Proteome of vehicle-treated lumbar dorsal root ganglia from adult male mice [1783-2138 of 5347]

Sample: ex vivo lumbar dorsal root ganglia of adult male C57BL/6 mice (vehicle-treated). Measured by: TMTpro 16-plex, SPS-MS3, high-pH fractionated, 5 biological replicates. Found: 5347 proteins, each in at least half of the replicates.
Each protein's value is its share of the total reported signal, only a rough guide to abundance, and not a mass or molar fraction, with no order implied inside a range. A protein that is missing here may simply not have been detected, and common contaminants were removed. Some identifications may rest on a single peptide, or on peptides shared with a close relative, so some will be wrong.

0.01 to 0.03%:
* Abca6 (ATP-binding cassette sub-family A member 6)
* Acap2 (Arf-GAP with coiled-coil, ANK repeat and PH domain-containing protein 2)
* Acbd6 (Acyl-CoA-binding domain-containing protein 6)
* Acot13 (Acyl-coenzyme A thioesterase 13)
* Acp3 (Prostatic acid phosphatase)
* Acp6 (Lysophosphatidic acid phosphatase type 6)
* Acsf3 (Malonate--CoA ligase ACSF3, mitochondrial)
* Adam23 (Disintegrin and metalloproteinase domain-containing protein 23)
* Adpgk (ADP-dependent glucokinase)
* Agap1 (Arf-GAP with GTPase, ANK repeat and PH domain-containing protein 1)
* Ahcyl2 (Putative adenosylhomocysteinase 3)
* Aldh3b1 (Aldehyde dehydrogenase family 3 member B1)
* Amacr (Alpha-methylacyl-CoA racemase)
* Antxr2 (Anthrax toxin receptor 2)
* Ap2s1 (AP-2 complex subunit sigma)
* App (Amyloid-beta precursor protein)
* Arfgap3 (ADP-ribosylation factor GTPase-activating protein 3)
* Arhgap1 (Rho GTPase-activating protein 1)
* Arhgap17 (Rho GTPase-activating protein 17)
* Arhgef12 (Rho guanine nucleotide exchange factor 12)
* Arl5b (ADP-ribosylation factor-like protein 5B)
* Arpc1b (Actin-related protein 2/3 complex subunit 1B)
* Arpc3 (Actin-related protein 2/3 complex subunit 3)
* Atp5mj (ATP synthase F(0) complex subunit j, mitochondrial)
* Atp6v1d (V-type proton ATPase subunit D)
* Atxn2 (Ataxin-2)
* Bag5 (BAG family molecular chaperone regulator 5)
* Bcl2l13 (Bcl-2-like protein 13)
* Blvrb (Flavin reductase (NADPH))
* Bpgm (Bisphosphoglycerate mutase)
* Brap (BRCA1-associated protein)
* Btd (Biotinidase)
* C2cd5 (C2 domain-containing protein 5)
* Cab39l (Calcium-binding protein 39-like)
* Cadm2 (Cell adhesion molecule 2)
* Capza1 (F-actin-capping protein subunit alpha-1)
* Cask (Peripheral plasma membrane protein CASK)
* Caskin1 (Caskin-1)
* Cbr4 (3-oxoacyl-[acyl-carrier-protein] reductase)
* Ccdc90b (Coiled-coil domain-containing protein 90B, mitochondrial)
* Ccdc91 (Coiled-coil domain-containing protein 91)
* Ccny (Cyclin-Y)
* Cd36 (Platelet glycoprotein 4)
* Cd44 (CD44 antigen)
* Cd59a (CD59A glycoprotein)
* Cdc5l (Cell division cycle 5-like protein)
* Cdk5rap3 (CDK5 regulatory subunit-associated protein 3)
* Cdkn1b (Cyclin-dependent kinase inhibitor 1B)
* Celf2 (CUGBP Elav-like family member 2)
* Ces1c (Carboxylesterase 1C)
* Ces1d (Carboxylesterase 1D)
* Chdh (Choline dehydrogenase, mitochondrial)
* Chmp4b (Charged multivesicular body protein 4b)
* Clpp (ATP-dependent Clp protease proteolytic subunit, mitochondrial)
* Cmpk2 (UMP-CMP kinase 2, mitochondrial)
* Cnn2 (Calponin-2)
* Coa3 (Cytochrome c oxidase assembly factor 3 homolog, mitochondrial)
* Col6a1 (Collagen alpha-1(VI) chain)
* Cops2 (COP9 signalosome complex subunit 2)
* Coq8a (Atypical kinase COQ8A, mitochondrial)
* Coq9 (Ubiquinone biosynthesis protein COQ9, mitochondrial)
* Coro2a (Coronin-2A)
* Cox7a2 (Cytochrome c oxidase subunit 7A2, mitochondrial)
* Cpe (Carboxypeptidase E)
* Cspg4 (Chondroitin sulfate proteoglycan 4)
* Ctbp1 (C-terminal-binding protein 1)
* Ctif (CBP80/20-dependent translation initiation factor)
* Ctps1 (CTP synthase 1)
* Cybc1 (Cytochrome b-245 chaperone 1)
* Cyfip2 (Cytoplasmic FMR1-interacting protein 2)
* Daam2 (Disheveled-associated activator of morphogenesis 2)
* Dek (Protein DEK)
* Des (Desmin)
* Dgkz (Diacylglycerol kinase zeta)
* Diaph1 (Protein diaphanous homolog 1)
* Diaph2 (Protein diaphanous homolog 2)
* Diras1 (GTP-binding protein Di-Ras1)
* Diras2 (GTP-binding protein Di-Ras2)
* Dnaja3 (DnaJ homolog subfamily A member 3, mitochondrial)
* Dnajb12 (DnaJ homolog subfamily B member 12)
* Dnajc11 (DnaJ homolog subfamily C member 11)
* Dnajc16 (DnaJ homolog subfamily C member 16)
* Dpep1 (Dipeptidase 1)
* Drg2 (Developmentally-regulated GTP-binding protein 2)
* Dusp3 (Dual specificity protein phosphatase 3)
* Edc4 (Enhancer of mRNA-decapping protein 4)
* Eif1 (Eukaryotic translation initiation factor 1)
* Eif2b2 (Translation initiation factor eIF2B subunit beta)
* Eif2b4 (Translation initiation factor eIF2B subunit delta)
* Eif6 (Eukaryotic translation initiation factor 6)
* Elmo1 (Engulfment and cell motility protein 1)
* Elmo2 (Engulfment and cell motility protein 2)
* Ephx2 (Bifunctional epoxide hydrolase 2)
* Erlec1 (Endoplasmic reticulum lectin 1)
* Faah (Fatty-acid amide hydrolase 1)
* Fabp3 (Fatty acid-binding protein, heart)
* Faf2 (FAS-associated factor 2)
* Fah (Fumarylacetoacetase)
* Fahd2a (Oxaloacetate tautomerase Fahd2a, mitochondrial)
* Fam162a (Protein FAM162A)
* Fbln5 (Fibulin-5)
* Fcgrt (IgG receptor FcRn large subunit p51)
* Fcho2 (F-BAR domain only protein 2)
* Fmnl1 (Formin-like protein 1)
* Fsd1l (FSD1-like protein)
* Fubp1 (Far upstream element-binding protein 1)
* Fut8 (Alpha-(1,6)-fucosyltransferase)
* Fyn (Tyrosine-protein kinase Fyn)
* Gclc (Glutamate--cysteine ligase catalytic subunit)
* Gda (Guanine deaminase)
* Get4 (Golgi to ER traffic protein 4 homolog)
* Ghitm (Growth hormone-inducible transmembrane protein)
* Git1 (ARF GTPase-activating protein GIT1)
* Glo1 (Lactoylglutathione lyase)
* Glrx5 (Glutaredoxin-related protein 5, mitochondrial)
* Gltp (Glycolipid transfer protein)
* Gnaz (Guanine nucleotide-binding protein G(z) subunit alpha)
* Gnb4 (Guanine nucleotide-binding protein subunit beta-4)
* Golga4 (Golgin subfamily A member 4)
* Golga7 (Golgin subfamily A member 7)
* Gpm6a (Neuronal membrane glycoprotein M6-a)
* Gpx4 (Phospholipid hydroperoxide glutathione peroxidase GPX4)
* Gpx7 (Glutathione peroxidase 7)
* Gstp1 (Glutathione S-transferase P 1)
* H2ac20 (Histone H2A type 2-C)
* H3c2 (Histone H3.2)
* H6pd (GDH/6PGL endoplasmic bifunctional protein)
* Hacd2 (Very-long-chain (3R)-3-hydroxyacyl-CoA dehydratase 2)
* Hagh (Hydroxyacylglutathione hydrolase, mitochondrial)
* Hbs1l (HBS1-like protein)
* Hcfc1 (Host cell factor 1)
* Hepacam (Hepatic and glial cell adhesion molecule)
* Hibadh (3-hydroxyisobutyrate dehydrogenase, mitochondrial)
* Hm13 (Signal peptide peptidase)
* Hnrnpd (Heterogeneous nuclear ribonucleoprotein D0)
* Hsdl1 (Inactive hydroxysteroid dehydrogenase-like protein 1)
* Hspb1 (Heat shock protein beta-1)
* Ipo4 (Importin-4)
* Ipo9 (Importin-9)
* Itga1 (Integrin alpha-1)
* Itgb8 (Integrin beta-8)
* Itih2 (Inter-alpha-trypsin inhibitor heavy chain H2)
* Itih3 (Inter-alpha-trypsin inhibitor heavy chain H3)
* Itpa (Inosine triphosphate pyrophosphatase)
* Itsn1 (Intersectin-1)
* Kank2 (KN motif and ankyrin repeat domain-containing protein 2)
* Kcnj10 (ATP-sensitive inward rectifier potassium channel 10)
* Kpna6 (Importin subunit alpha-7)
* Lamp2 (Lysosome-associated membrane glycoprotein 2)
* Ldlr (Low-density lipoprotein receptor)
* Lgmn (Legumain)
* Lifr (Leukemia inhibitory factor receptor)
* Lin7c (Protein lin-7 homolog C)
* Lman2l (VIP36-like protein)
* Lrrc8d (Volume-regulated anion channel subunit LRRC8D)
* Lrrfip2 (Leucine-rich repeat flightless-interacting protein 2)
* Lypla1 (Acyl-protein thioesterase 1)
* Man2c1 (Alpha-mannosidase 2C1)
* Manf (Mesencephalic astrocyte-derived neurotrophic factor)
* Maob (Amine oxidase [flavin-containing] B)
* Map2k4 (Dual specificity mitogen-activated protein kinase kinase 4)
* Map7 (Ensconsin)
* Mapk3 (Mitogen-activated protein kinase 3)
* Mapre1 (Microtubule-associated protein RP/EB family member 1)
* Marchf5 (E3 ubiquitin-protein ligase MARCHF5)
* Matn2 (Matrilin-2)
* Mbnl1 (Muscleblind-like protein 1)
* Mecr (Enoyl-[acyl-carrier-protein] reductase, mitochondrial)
* Mgst1 (Microsomal glutathione S-transferase 1)
* Micu1 (Calcium uptake protein 1, mitochondrial)
* Mmab (Corrinoid adenosyltransferase MMAB)
* Mmut (Methylmalonyl-CoA mutase, mitochondrial)
* Mog (Myelin-oligodendrocyte glycoprotein)
* Mon2 (Protein MON2 homolog)
* Mprip (Myosin phosphatase Rho-interacting protein)
* Mrpl19 (Large ribosomal subunit protein bL19m)
* Mrpl47 (Large ribosomal subunit protein uL29m)
* Mrps10 (Small ribosomal subunit protein uS10m)
* Mrps25 (Small ribosomal subunit protein mS25)
* Msi2 (RNA-binding protein Musashi homolog 2)
* Mtatp6 (ATP synthase F(0) complex subunit a)
* Mvk (Mevalonate kinase)
* Myot (Myotilin)
* Naa35 (N-alpha-acetyltransferase 35, NatC auxiliary subunit)
* Nadk2 (NAD kinase 2, mitochondrial)
* Ncam2 (Neural cell adhesion molecule 2)
* Ncln (BOS complex subunit NCLN)
* Ncs1 (Neuronal calcium sensor 1)
* Ndufa2 (NADH dehydrogenase [ubiquinone] 1 alpha subcomplex subunit 2)
* Ndufaf1 (Complex I intermediate-associated protein 30, mitochondrial)
* Ndufb7 (NADH dehydrogenase [ubiquinone] 1 beta subcomplex subunit 7)
* Ndufb8 (NADH dehydrogenase [ubiquinone] 1 beta subcomplex subunit 8, mitochondrial)
* Nebl (LIM zinc-binding domain-containing Nebulette)
* Nek7 (Serine/threonine-protein kinase Nek7)
* Nenf (Neudesin)
* Nherf2 (Na(+)/H(+) exchange regulatory cofactor NHE-RF2)
* Nisch (Nischarin)
* Nop56 (Nucleolar protein 56)
* Nrdc (Nardilysin)
* Nt5dc3 (5'-nucleotidase domain-containing protein 3)
* Nub1 (NEDD8 ultimate buster 1)
* Nup107 (Nuclear pore complex protein Nup107)
* Nup98 (Nuclear pore complex protein Nup98-Nup96)
* Pak1 (Serine/threonine-protein kinase PAK 1)
* Pcbp2 (Poly(rC)-binding protein 2)
* Pcyt1a (Choline-phosphate cytidylyltransferase A)
* Pdk3 ([Pyruvate dehydrogenase (acetyl-transferring)] kinase isozyme 3, mitochondrial)
* Pdlim7 (PDZ and LIM domain protein 7)
* Pdp1 ([Pyruvate dehydrogenase [acetyl-transferring]]-phosphatase 1, mitochondrial)
* Pdpk1 (3-phosphoinositide-dependent protein kinase 1)
* Pdpr (Pyruvate dehydrogenase phosphatase regulatory subunit, mitochondrial)
* Pdxk (Pyridoxal kinase)
* Pepd (Xaa-Pro dipeptidase)
* Pex14 (Peroxisomal membrane protein PEX14)
* Pi4k2a (Phosphatidylinositol 4-kinase type 2-alpha)
* Pigt (GPI-anchor transamidase component PIGT)
* Pik3c3 (Phosphatidylinositol 3-kinase catalytic subunit type 3)
* Pip4k2a (Phosphatidylinositol 5-phosphate 4-kinase type-2 alpha)
* Pip4k2c (Phosphatidylinositol 5-phosphate 4-kinase type-2 gamma)
* Plekha7 (Pleckstrin homology domain-containing family A member 7)
* Plg (Plasminogen)
* Plin3 (Perilipin-3)
* Pllp (Plasmolipin)
* Plpp1 (Phospholipid phosphatase 1)
* Plvap (Plasmalemma vesicle-associated protein)
* Plxna1 (Plexin-A1)
* Pnn (Pinin)
* Pon2 (Serum paraoxonase/arylesterase 2)
* Ppif (Peptidyl-prolyl cis-trans isomerase F, mitochondrial)
* Ppip5k2 (Inositol hexakisphosphate and diphosphoinositol-pentakisphosphate kinase 2)
* Ppme1 (Protein phosphatase methylesterase 1)
* Prdx3 (Thioredoxin-dependent peroxide reductase, mitochondrial)
* Prdx6 (Peroxiredoxin-6)
* Prps1 (Ribose-phosphate pyrophosphokinase 1)
* Prune1 (Exopolyphosphatase PRUNE1)
* Psmb2 (Proteasome subunit beta type-2)
* Psmc4 (26S proteasome regulatory subunit 6B)
* Psmd5 (26S proteasome non-ATPase regulatory subunit 5)
* Psmd8 (26S proteasome non-ATPase regulatory subunit 8)
* Ptbp3 (Polypyrimidine tract-binding protein 3)
* Ptgis (Prostacyclin synthase)
* Ptgr3 (Prostaglandin reductase-3)
* Ptma (Prothymosin alpha)
* Ptpdc1 (Protein tyrosine phosphatase domain-containing protein 1)
* Ptpra (Receptor-type tyrosine-protein phosphatase alpha)
* Pum1 (Pumilio homolog 1)
* Pvalb (Parvalbumin alpha)
* Qki (KH domain-containing RNA-binding protein QKI)
* Rab12 (Ras-related protein Rab-12)
* Rab1b (Ras-related protein Rab-1B)
* Rab34 (Ras-related protein Rab-34)
* Rab6b (Ras-related protein Rab-6B)
* Rab9a (Ras-related protein Rab-9A)
* Rab9b (Ras-related protein Rab-9B)
* Ranbp1 (Ran-specific GTPase-activating protein)
* Rasa3 (Ras GTPase-activating protein 3)
* Rbbp7 (Histone-binding protein RBBP7)
* Rbm8a (RNA-binding protein 8A)
* Rcc2 (Protein RCC2)
* Relch (RAB11-binding protein RELCH)
* Reps1 (RalBP1-associated Eps domain-containing protein 1)
* Rnmt (mRNA cap guanine-N(7) methyltransferase)
* Rnpep (Aminopeptidase B)
* Rph3a (Rabphilin-3A)
* Rpl21 (Large ribosomal subunit protein eL21)
* Rpl22 (Large ribosomal subunit protein eL22)
* Rpl29 (Large ribosomal subunit protein eL29)
* Rps14 (Small ribosomal subunit protein uS11)
* Rps27 (Small ribosomal subunit protein eS27)
* Rras2 (Ras-related protein R-Ras2)
* Rtkn (Rhotekin)
* Rtn2 (Reticulon-2)
* S100a10 (Protein S100-A10)
* Safb (Scaffold attachment factor B1)
* Samhd1 (Deoxynucleoside triphosphate triphosphohydrolase SAMHD1)
* Sarm1 (NAD(+) hydrolase SARM1)
* Sars2 (Serine--tRNA ligase, mitochondrial)
* Sart3 (Spliceosome associated factor 3, U4/U6 recycling protein)
* Scpep1 (Retinoid-inducible serine carboxypeptidase)
* Scrn3 (Secernin-3)
* Sec23b (Protein transport protein Sec23B)
* Sec61a1 (Protein transport protein Sec61 subunit alpha isoform 1)
* Sec62 (Translocation protein SEC62)
* Sepsecs (O-phosphoseryl-tRNA(Sec) selenium transferase)
* Serpina1b (Alpha-1-antitrypsin 1-2)
* Serpina1c (Alpha-1-antitrypsin 1-3)
* Serpina1e (Alpha-1-antitrypsin 1-5)
* Sf3b5 (Splicing factor 3B subunit 5)
* Sgce (Epsilon-sarcoglycan)
* Sh3glb1 (Endophilin-B1)
* Sirpa (Tyrosine-protein phosphatase non-receptor type substrate 1)
* Slc1a5 (Neutral amino acid transporter B(0))
* Slc25a13 (Electrogenic aspartate/glutamate antiporter SLC25A13, mitochondrial)
* Slc6a15 (Sodium-dependent neutral amino acid transporter B(0)AT2)
* Slc7a2 (Cationic amino acid transporter 2)
* Smco3 (Single-pass membrane and coiled-coil domain-containing protein 3)
* Snrpa (U1 small nuclear ribonucleoprotein A)
* Snx3 (Sorting nexin-3)
* Snx4 (Sorting nexin-4)
* Sorcs2 (VPS10 domain-containing receptor SorCS2)
* Sort1 (Sortilin)
* Sparcl1 (SPARC-like protein 1)
* Spcs2 (Signal peptidase complex subunit 2)
* Spr (Sepiapterin reductase)
* Srp14 (Signal recognition particle 14 kDa protein)
* Srpk2 (SRSF protein kinase 2)
* Srrm1 (Serine/arginine repetitive matrix protein 1)
* Srrt (Serrate RNA effector molecule homolog)
* Ssr4 (Translocon-associated protein subunit delta)
* Stim1 (Stromal interaction molecule 1)
* Sub1 (Activated RNA polymerase II transcriptional coactivator p15)
* Tacc1 (Transforming acidic coiled-coil-containing protein 1)
* Tcp11l1 (T-complex protein 11-like protein 1)
* Tgfbi (Transforming growth factor-beta-induced protein ig-h3)
* Thbs1 (Thrombospondin-1)
* Thy1 (Thy-1 membrane glycoprotein)
* Timm8a1 (Mitochondrial import inner membrane translocase subunit Tim8 A)
* Tmem43 (Transmembrane protein 43)
* Tmem45b (Transmembrane protein 45B)
* Tmem65 (Transmembrane protein 65)
* Tmem87a (Transmembrane protein 87A)
* Tmod3 (Tropomodulin-3)
* Tnnc1 (Troponin C, slow skeletal and cardiac muscles)
* Tnnt1 (Troponin T, slow skeletal muscle)
* Tnpo1 (Transportin-1)
* Tomm22 (Mitochondrial import receptor subunit TOM22 homolog)
* Tomm40 (Mitochondrial import receptor subunit TOM40 homolog)
* Tor1b (Torsin-1B)
* Trio (Triple functional domain protein)
* Trnt1 (CCA tRNA nucleotidyltransferase 1, mitochondrial)
* Trp53i11 (Tumor protein p53-inducible protein 11)
* Tsn (Translin)
* Tspan8 (Tetraspanin-8)
* Twf2 (Twinfilin-2)
* Txn2 (Thioredoxin, mitochondrial)
* U2af2 (Splicing factor U2AF 65 kDa subunit)
* Ube2k (Ubiquitin-conjugating enzyme E2 K)
* Ube2m (NEDD8-conjugating enzyme Ubc12)
* Ube3a (Ubiquitin-protein ligase E3A)
* Ubl4a (Ubiquitin-like protein 4A)
* Ubtf (Nucleolar transcription factor 1)
* Ufd1 (Ubiquitin recognition factor in ER-associated degradation protein 1)
* Unc45a (Protein unc-45 homolog A)
* Uqcrfs1 (Cytochrome b-c1 complex subunit Rieske, mitochondrial)
* Vac14 (Protein VAC14 homolog)
* Vps4b (Vacuolar protein sorting-associated protein 4B)
* Vps50 (Syndetin)
* Vta1 (Vacuolar protein sorting-associated protein VTA1 homolog)
* Vwa8 (von Willebrand factor A domain-containing protein 8)
* Washc4 (WASH complex subunit 4)
* Wbp2 (WW domain-binding protein 2)
* Wdr37 (WD repeat-containing protein 37)
* Zc3h15 (Zinc finger CCCH domain-containing protein 15)
* Znf512 (Zinc finger protein 512)
* Znfx1 (NFX1-type zinc finger-containing protein 1)
* Zw10 (Centromere/kinetochore protein zw10 homolog)